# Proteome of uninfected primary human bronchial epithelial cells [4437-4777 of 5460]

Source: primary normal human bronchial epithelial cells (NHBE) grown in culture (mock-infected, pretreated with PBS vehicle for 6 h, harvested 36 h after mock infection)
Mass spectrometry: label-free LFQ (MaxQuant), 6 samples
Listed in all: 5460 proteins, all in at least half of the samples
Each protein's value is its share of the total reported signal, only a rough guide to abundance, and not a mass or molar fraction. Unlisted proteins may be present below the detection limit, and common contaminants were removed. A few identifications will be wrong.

| Rank | Gene | Amount (ppm) | Detected in |
| --- | --- | --- | --- |
| 4437 | SH3BGRL2 | 4.5 | 6/6 |
| 4438 | TIMP1 | 4.5 | 6/6 |
| 4439 | HCAR3/HCAR2 | 4.4 | 6/6 |
| 4440 | LCP1 | 4.4 | 5/6 |
| 4441 | CHAMP1 | 4.4 | 6/6 |
| 4442 | IVNS1ABP | 4.4 | 5/6 |
| 4443 | MREG | 4.4 | 6/6 |
| 4444 | PAPOLA | 4.4 | 6/6 |
| 4445 | ABHD17B | 4.4 | 6/6 |
| 4446 | TMEM63B | 4.4 | 5/6 |
| 4447 | TFIP11 | 4.4 | 6/6 |
| 4448 | SPAG7 | 4.4 | 6/6 |
| 4449 | PNPLA2 | 4.4 | 6/6 |
| 4450 | DNAAF10 | 4.4 | 6/6 |
| 4451 | PDK3 | 4.4 | 6/6 |
| 4452 | SARAF | 4.4 | 6/6 |
| 4453 | SNX7 | 4.4 | 6/6 |
| 4454 | RB1CC1 | 4.4 | 6/6 |
| 4455 | CLASRP | 4.4 | 6/6 |
| 4456 | PCBD2 | 4.4 | 6/6 |
| 4457 | SERINC3 | 4.4 | 6/6 |
| 4458 | CDR2L | 4.4 | 5/6 |
| 4459 | ASF1A | 4.4 | 6/6 |
| 4460 | CLCN3 | 4.4 | 5/6 |
| 4461 | GMIP | 4.3 | 6/6 |
| 4462 | ATXN3 | 4.3 | 6/6 |
| 4463 | GTPBP10 | 4.3 | 6/6 |
| 4464 | NOL11 | 4.3 | 6/6 |
| 4465 | RFX1 | 4.3 | 6/6 |
| 4466 | DGKZ | 4.3 | 6/6 |
| 4467 | KIAA1143 | 4.3 | 6/6 |
| 4468 | FOSL2 | 4.3 | 6/6 |
| 4469 | TRPT1 | 4.3 | 6/6 |
| 4470 | SYNC | 4.3 | 6/6 |
| 4471 | NEXN | 4.3 | 5/6 |
| 4472 | RHOF | 4.3 | 6/6 |
| 4473 | TMEM87B | 4.3 | 6/6 |
| 4474 | SPG11 | 4.3 | 6/6 |
| 4475 | TRAPPC2B/TRAPPC2 | 4.3 | 6/6 |
| 4476 | HELZ2 | 4.3 | 6/6 |
| 4477 | ENTPD3 | 4.3 | 6/6 |
| 4478 | RIPK4 | 4.3 | 6/6 |
| 4479 | PSMB10 | 4.3 | 6/6 |
| 4480 | TLE1/TLE4/TLE2 | 4.3 | 6/6 |
| 4481 | POMK | 4.3 | 6/6 |
| 4482 | NAA30 | 4.3 | 6/6 |
| 4483 | PEX3 | 4.2 | 6/6 |
| 4484 | CBR4 | 4.2 | 5/6 |
| 4485 | NDUFB3 | 4.2 | 6/6 |
| 4486 | SLC26A6 | 4.2 | 6/6 |
| 4487 | LRWD1 | 4.2 | 6/6 |
| 4488 | PPP2CB | 4.2 | 5/6 |
| 4489 | ZC3H13 | 4.2 | 5/6 |
| 4490 | TIMM21 | 4.2 | 6/6 |
| 4491 | COL4A1/COL4A5 | 4.2 | 6/6 |
| 4492 | AK6 | 4.2 | 6/6 |
| 4493 | SEPTIN6 | 4.2 | 6/6 |
| 4494 | CLU | 4.2 | 6/6 |
| 4495 | BNC1 | 4.2 | 6/6 |
| 4496 | TMEM201 | 4.2 | 6/6 |
| 4497 | DHTKD1 | 4.2 | 6/6 |
| 4498 | BCAR3 | 4.2 | 6/6 |
| 4499 | KIAA0930 | 4.2 | 6/6 |
| 4500 | SFSWAP | 4.2 | 6/6 |
| 4501 | POLRMT | 4.2 | 6/6 |
| 4502 | INTS5 | 4.2 | 6/6 |
| 4503 | CMIP | 4.2 | 6/6 |
| 4504 | HSF1 | 4.2 | 5/6 |
| 4505 | UBR1 | 4.2 | 6/6 |
| 4506 | UNC13D | 4.1 | 6/6 |
| 4507 | EPB41L1 | 4.1 | 6/6 |
| 4508 | VMA12 | 4.1 | 6/6 |
| 4509 | MUC1 | 4.1 | 6/6 |
| 4510 | RAI1 | 4.1 | 6/6 |
| 4511 | ATP6V1C2 | 4.1 | 4/6 |
| 4512 | RBMS1 | 4.1 | 6/6 |
| 4513 | TDRP | 4.1 | 6/6 |
| 4514 | CYP20A1 | 4.1 | 6/6 |
| 4515 | TECPR1 | 4.1 | 6/6 |
| 4516 | LENG8 | 4.1 | 6/6 |
| 4517 | METTL14 | 4.1 | 6/6 |
| 4518 | SOX15 | 4.1 | 5/6 |
| 4519 | ANKRD22 | 4.1 | 6/6 |
| 4520 | ALAS1 | 4.1 | 6/6 |
| 4521 | CD46 | 4.1 | 6/6 |
| 4522 | AVL9 | 4.1 | 6/6 |
| 4523 | CDC16 | 4.1 | 6/6 |
| 4524 | SELENOF | 4.1 | 6/6 |
| 4525 | FCHSD1 | 4.1 | 6/6 |
| 4526 | MLYCD | 4.1 | 5/6 |
| 4527 | KHDC4 | 4.1 | 6/6 |
| 4528 | TRMT1 | 4.1 | 5/6 |
| 4529 | C6orf47 | 4.1 | 6/6 |
| 4530 | RNASET2 | 4.1 | 6/6 |
| 4531 | KIZ | 4.1 | 6/6 |
| 4532 | MFAP2 | 4 | 5/6 |
| 4533 | MROH1 | 4 | 6/6 |
| 4534 | MRPL10 | 4 | 5/6 |
| 4535 | DCAF6 | 4 | 6/6 |
| 4536 | MAPK7 | 4 | 6/6 |
| 4537 | PFKFB4 | 4 | 5/6 |
| 4538 | NAV2 | 4 | 6/6 |
| 4539 | ZFAND6 | 4 | 6/6 |
| 4540 | USP16 | 4 | 6/6 |
| 4541 | FHIP2B | 4 | 6/6 |
| 4542 | TMED8 | 4 | 6/6 |
| 4543 | THBD | 4 | 6/6 |
| 4544 | TAF7 | 4 | 6/6 |
| 4545 | EARS2 | 4 | 6/6 |
| 4546 | MRTFA | 4 | 6/6 |
| 4547 | MRPL42 | 4 | 6/6 |
| 4548 | CSNK1G1 | 4 | 6/6 |
| 4549 | CLN6 | 4 | 6/6 |
| 4550 | GSTT2B/GSTT2 | 4 | 4/6 |
| 4551 | MMP24OS | 4 | 6/6 |
| 4552 | RASSF7 | 4 | 6/6 |
| 4553 | RRP1 | 4 | 6/6 |
| 4554 | SMARCAL1 | 4 | 6/6 |
| 4555 | RSF1 | 4 | 6/6 |
| 4556 | PLEKHN1 | 4 | 6/6 |
| 4557 | POGLUT1 | 4 | 6/6 |
| 4558 | SAMD4A | 4 | 6/6 |
| 4559 | MAP3K2 | 4 | 6/6 |
| 4560 | PLEKHO2 | 4 | 4/6 |
| 4561 | AP5Z1 | 3.9 | 6/6 |
| 4562 | CRIP1 | 3.9 | 5/6 |
| 4563 | DGLUCY | 3.9 | 5/6 |
| 4564 | HPS6 | 3.9 | 6/6 |
| 4565 | UHRF1 | 3.9 | 4/6 |
| 4566 | MYL9 | 3.9 | 5/6 |
| 4567 | RALGAPA1 | 3.9 | 6/6 |
| 4568 | TAB2 | 3.9 | 5/6 |
| 4569 | ZFP91 | 3.9 | 6/6 |
| 4570 | HSD11B1 | 3.9 | 6/6 |
| 4571 | ZBTB7B | 3.9 | 6/6 |
| 4572 | PIP5K1C | 3.9 | 5/6 |
| 4573 | MED27 | 3.9 | 6/6 |
| 4574 | GNL3L | 3.9 | 6/6 |
| 4575 | RAB33B | 3.9 | 6/6 |
| 4576 | CWF19L1 | 3.9 | 6/6 |
| 4577 | XRCC1 | 3.9 | 6/6 |
| 4578 | AREG | 3.9 | 6/6 |
| 4579 | BRI3BP | 3.9 | 6/6 |
| 4580 | QTRT1 | 3.9 | 6/6 |
| 4581 | ATF7IP | 3.9 | 6/6 |
| 4582 | GPT2 | 3.9 | 6/6 |
| 4583 | GUF1 | 3.9 | 6/6 |
| 4584 | PNO1 | 3.9 | 6/6 |
| 4585 | LIPG | 3.9 | 6/6 |
| 4586 | MCM3 | 3.9 | 6/6 |
| 4587 | L1CAM | 3.9 | 6/6 |
| 4588 | BMP1 | 3.9 | 6/6 |
| 4589 | AKAP10 | 3.8 | 6/6 |
| 4590 | SPAST | 3.8 | 6/6 |
| 4591 | BTAF1 | 3.8 | 6/6 |
| 4592 | AHR | 3.8 | 5/6 |
| 4593 | TP53BP2 | 3.8 | 6/6 |
| 4594 | PPIP5K2 | 3.8 | 6/6 |
| 4595 | KIF3B | 3.8 | 5/6 |
| 4596 | TEAD1 | 3.8 | 6/6 |
| 4597 | NAA16 | 3.8 | 6/6 |
| 4598 | GALK1 | 3.8 | 6/6 |
| 4599 | ICMT | 3.8 | 6/6 |
| 4600 | CCNT2 | 3.8 | 6/6 |
| 4601 | NHP2 | 3.8 | 6/6 |
| 4602 | RPF1 | 3.8 | 6/6 |
| 4603 | PIK3C3 | 3.8 | 6/6 |
| 4604 | MAX | 3.8 | 5/6 |
| 4605 | CETN2/CETN1 | 3.8 | 6/6 |
| 4606 | IPO8 | 3.8 | 6/6 |
| 4607 | PAN3 | 3.8 | 6/6 |
| 4608 | DHRS7B | 3.8 | 6/6 |
| 4609 | RPIA | 3.7 | 6/6 |
| 4610 | TNFRSF10A | 3.7 | 5/6 |
| 4611 | RANBP6 | 3.7 | 6/6 |
| 4612 | NCOR2 | 3.7 | 6/6 |
| 4613 | RFC2 | 3.7 | 6/6 |
| 4614 | LRCH1 | 3.7 | 6/6 |
| 4615 | MEPCE | 3.7 | 6/6 |
| 4616 | HIP1 | 3.7 | 5/6 |
| 4617 | MOCS2 | 3.7 | 6/6 |
| 4618 | CREBBP | 3.7 | 6/6 |
| 4619 | WDFY3 | 3.7 | 6/6 |
| 4620 | FARP1 | 3.7 | 6/6 |
| 4621 | SLC25A17 | 3.7 | 6/6 |
| 4622 | KIAA0319L | 3.7 | 6/6 |
| 4623 | CEP41 | 3.7 | 6/6 |
| 4624 | GFM2 | 3.7 | 6/6 |
| 4625 | TAF10 | 3.7 | 6/6 |
| 4626 | PFDN4 | 3.7 | 6/6 |
| 4627 | PADI1 | 3.7 | 6/6 |
| 4628 | MPHOSPH6 | 3.7 | 6/6 |
| 4629 | CCNY | 3.7 | 6/6 |
| 4630 | AKAP6 | 3.7 | 6/6 |
| 4631 | DNAJC25/GNG10 | 3.7 | 6/6 |
| 4632 | SDR16C5 | 3.6 | 6/6 |
| 4633 | THSD4 | 3.6 | 6/6 |
| 4634 | DBR1 | 3.6 | 6/6 |
| 4635 | PRPF3 | 3.6 | 6/6 |
| 4636 | MT-CYB | 3.6 | 4/6 |
| 4637 | EXOSC1 | 3.6 | 5/6 |
| 4638 | IAH1 | 3.6 | 6/6 |
| 4639 | RBX1 | 3.6 | 6/6 |
| 4640 | SLC9A6 | 3.6 | 6/6 |
| 4641 | MAPKAP1 | 3.6 | 6/6 |
| 4642 | MFN1 | 3.6 | 6/6 |
| 4643 | ANAPC2 | 3.6 | 6/6 |
| 4644 | NDUFA4 | 3.6 | 4/6 |
| 4645 | LRRC8C | 3.6 | 6/6 |
| 4646 | ELMO2 | 3.6 | 6/6 |
| 4647 | MGRN1 | 3.6 | 6/6 |
| 4648 | TRIM2 | 3.6 | 6/6 |
| 4649 | SULF2 | 3.5 | 6/6 |
| 4650 | TAGLN3 | 3.5 | 5/6 |
| 4651 | MCL1 | 3.5 | 5/6 |
| 4652 | IBA57 | 3.5 | 6/6 |
| 4653 | SLC27A1 | 3.5 | 6/6 |
| 4654 | TDRKH | 3.5 | 6/6 |
| 4655 | SMYD3 | 3.5 | 6/6 |
| 4656 | MKNK1 | 3.5 | 6/6 |
| 4657 | L2HGDH | 3.5 | 6/6 |
| 4658 | MANBA | 3.5 | 6/6 |
| 4659 | ZC3HC1 | 3.5 | 6/6 |
| 4660 | DDAH1 | 3.5 | 6/6 |
| 4661 | C7orf25 | 3.5 | 6/6 |
| 4662 | MAEA | 3.5 | 6/6 |
| 4663 | TTF2 | 3.5 | 5/6 |
| 4664 | NR2C2AP | 3.5 | 6/6 |
| 4665 | TMPPE | 3.5 | 5/6 |
| 4666 | OSGEP | 3.5 | 6/6 |
| 4667 | NSA2 | 3.5 | 4/6 |
| 4668 | ATP11B | 3.5 | 4/6 |
| 4669 | CHCHD2/CHCHD2P9 | 3.5 | 6/6 |
| 4670 | POP4 | 3.5 | 6/6 |
| 4671 | CBLB | 3.4 | 6/6 |
| 4672 | GSK3A | 3.4 | 6/6 |
| 4673 | PIGO | 3.4 | 6/6 |
| 4674 | ECSIT | 3.4 | 6/6 |
| 4675 | POTEE/POTEF/POTEI | 3.4 | 6/6 |
| 4676 | DR1 | 3.4 | 4/6 |
| 4677 | BACH1 | 3.4 | 6/6 |
| 4678 | RUFY2 | 3.4 | 6/6 |
| 4679 | EXOG | 3.4 | 6/6 |
| 4680 | CPNE2 | 3.4 | 6/6 |
| 4681 | RBM15B | 3.4 | 6/6 |
| 4682 | ATP5ME | 3.4 | 5/6 |
| 4683 | VGLL4 | 3.4 | 6/6 |
| 4684 | NMRAL1 | 3.4 | 6/6 |
| 4685 | HLCS | 3.4 | 6/6 |
| 4686 | PHKB | 3.4 | 4/6 |
| 4687 | USP43 | 3.4 | 5/6 |
| 4688 | MARF1 | 3.4 | 6/6 |
| 4689 | ZMIZ2/ZMIZ1 | 3.4 | 6/6 |
| 4690 | CCND2 | 3.4 | 6/6 |
| 4691 | UPF3B | 3.4 | 6/6 |
| 4692 | HEATR3 | 3.4 | 6/6 |
| 4693 | NELFE | 3.4 | 6/6 |
| 4694 | SAP30BP | 3.4 | 6/6 |
| 4695 | BORCS7 | 3.4 | 6/6 |
| 4696 | H1-1 | 3.4 | 6/6 |
| 4697 | MVB12A | 3.4 | 4/6 |
| 4698 | SEPHS2 | 3.4 | 6/6 |
| 4699 | GSDMD | 3.4 | 6/6 |
| 4700 | LY6G6C | 3.4 | 4/6 |
| 4701 | FAP | 3.4 | 5/6 |
| 4702 | KIAA1191 | 3.4 | 6/6 |
| 4703 | PLA2G4E | 3.3 | 5/6 |
| 4704 | PACS2 | 3.3 | 6/6 |
| 4705 | GALC | 3.3 | 6/6 |
| 4706 | CXorf38 | 3.3 | 6/6 |
| 4707 | SLC4A1AP | 3.3 | 6/6 |
| 4708 | MPDU1 | 3.3 | 6/6 |
| 4709 | CWC15 | 3.3 | 6/6 |
| 4710 | MOB2 | 3.3 | 4/6 |
| 4711 | TSC22D1 | 3.3 | 6/6 |
| 4712 | ATG13 | 3.3 | 6/6 |
| 4713 | EVI5L | 3.3 | 6/6 |
| 4714 | C9orf78 | 3.3 | 6/6 |
| 4715 | ZNF148 | 3.3 | 6/6 |
| 4716 | TYW3 | 3.3 | 6/6 |
| 4717 | POLR1A | 3.3 | 6/6 |
| 4718 | METTL15 | 3.3 | 6/6 |
| 4719 | EPN3 | 3.3 | 6/6 |
| 4720 | LRRC20 | 3.3 | 6/6 |
| 4721 | DDX50 | 3.3 | 6/6 |
| 4722 | FUT3/FUT5/FUT6 | 3.3 | 5/6 |
| 4723 | PPT2 | 3.3 | 5/6 |
| 4724 | NMRK1 | 3.3 | 6/6 |
| 4725 | EIF2D | 3.3 | 6/6 |
| 4726 | POLR2M | 3.3 | 6/6 |
| 4727 | SYNJ2 | 3.3 | 6/6 |
| 4728 | DMXL1 | 3.3 | 6/6 |
| 4729 | YPEL5 | 3.3 | 5/6 |
| 4730 | ERG28 | 3.3 | 6/6 |
| 4731 | ERCC6L | 3.3 | 5/6 |
| 4732 | SMAD3 | 3.3 | 6/6 |
| 4733 | NOL7 | 3.3 | 6/6 |
| 4734 | TRIM38 | 3.3 | 6/6 |
| 4735 | GPS2 | 3.3 | 5/6 |
| 4736 | ABHD5 | 3.3 | 6/6 |
| 4737 | TP53I11 | 3.3 | 4/6 |
| 4738 | CDK1 | 3.3 | 6/6 |
| 4739 | OTUD1 | 3.3 | 5/6 |
| 4740 | NUMBL | 3.3 | 6/6 |
| 4741 | PINX1 | 3.3 | 6/6 |
| 4742 | ACOT8 | 3.3 | 6/6 |
| 4743 | MAPK9 | 3.3 | 5/6 |
| 4744 | SH3BP4 | 3.3 | 6/6 |
| 4745 | TEX2 | 3.2 | 5/6 |
| 4746 | ERCC3 | 3.2 | 5/6 |
| 4747 | MED4 | 3.2 | 5/6 |
| 4748 | BICDL2 | 3.2 | 5/6 |
| 4749 | ZBTB7A | 3.2 | 6/6 |
| 4750 | RRP15 | 3.2 | 6/6 |
| 4751 | MTPAP | 3.2 | 6/6 |
| 4752 | RC3H1 | 3.2 | 6/6 |
| 4753 | DPY19L1 | 3.2 | 6/6 |
| 4754 | ADGRE5 | 3.2 | 5/6 |
| 4755 | MFSD6 | 3.2 | 6/6 |
| 4756 | MSRB2 | 3.2 | 5/6 |
| 4757 | SAP130 | 3.2 | 6/6 |
| 4758 | MID1 | 3.2 | 6/6 |
| 4759 | MED29 | 3.2 | 6/6 |
| 4760 | SSR3 | 3.2 | 6/6 |
| 4761 | C2orf69 | 3.2 | 6/6 |
| 4762 | HLA-G | 3.2 | 6/6 |
| 4763 | FASTKD2 | 3.2 | 6/6 |
| 4764 | KRTDAP | 3.2 | 6/6 |
| 4765 | RASA2 | 3.2 | 6/6 |
| 4766 | CDC42SE1 | 3.2 | 5/6 |
| 4767 | TMUB2 | 3.2 | 6/6 |
| 4768 | TUSC3 | 3.2 | 6/6 |
| 4769 | COL16A1 | 3.2 | 5/6 |
| 4770 | WWC1 | 3.2 | 6/6 |
| 4771 | FAS | 3.2 | 5/6 |
| 4772 | NUDT4 | 3.2 | 6/6 |
| 4773 | TJAP1 | 3.2 | 5/6 |
| 4774 | HLA-E | 3.1 | 5/6 |
| 4775 | EMC4 | 3.1 | 5/6 |
| 4776 | NHS | 3.1 | 6/6 |
| 4777 | RGPD3/RGPD4 | 3.1 | 6/6 |